== SDR39U1, Short chain dehydrogenase/reductase family 39U member 1 in Sus scrofa ==

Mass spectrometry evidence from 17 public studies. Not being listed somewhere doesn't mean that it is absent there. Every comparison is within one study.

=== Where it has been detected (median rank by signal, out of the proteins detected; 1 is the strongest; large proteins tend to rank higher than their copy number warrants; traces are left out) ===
* heart | #220 of 2400 (1 study)
* sperm | #710 of 1700 (1 study)
* heart | #640 of 1400 (1 study)
* heart left ventricle | #1000 of 3500 (1 study)
* sperm | #730 of 1500 (2 studies, 640 to 830)
* left ventricle | #1400 of 5000 (1 study)
* right ventricle | #1500 of 5000 (1 study)
* left atrium | #1500 of 5200 (1 study)
* cerebral cortex | #1500 of 4600 (1 study)
* right atrium | #1600 of 5200 (1 study)
* caudate nucleus | #1700 of 5100 (1 study)
* kidney | #1500 of 3300 (1 study)
* artery | #1200 of 2100 (1 study)
* lung | #2100 of 4600 (1 study)
* skeletal muscle | #1700 of 3000 (1 study)
* granulosa cells | #2100 of 4300 (1 study)
* pituitary gland | #2700 of 6400 (1 study)
* longissimus dorsi muscle | #2900 of 5100 (1 study)
* liver | #3500 of 5600 (1 study)
* anterior pituitary cells | #4000 of 6400 (1 study)

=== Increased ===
* 6 months vs 0 months old, large-body Lijiang pigs, in longissimus dorsi muscle of large-body Lijiang pigs: 2x (n=3)

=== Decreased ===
* Duchenne muscular dystrophy model (DMD exon 52 deletion) vs wild type, in skeletal muscle (tibialis cranialis) of 3.5-month-old pigs: 1.9x (n=3)